# LOC606334, Ribosomal protein in Triticum aestivum

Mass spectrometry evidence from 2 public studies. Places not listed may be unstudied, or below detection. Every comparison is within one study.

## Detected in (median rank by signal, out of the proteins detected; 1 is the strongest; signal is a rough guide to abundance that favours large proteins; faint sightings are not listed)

* root: rank 480 of 6100 (1 study)
* leaf: rank 930 of 4100 (1 study)

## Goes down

* drought (20% PEG-6000, 8 days) vs control [leaves of hydroponically grown wheat seedlings (cultivar Leningradskaya 6)]: 1.5-fold (n=3)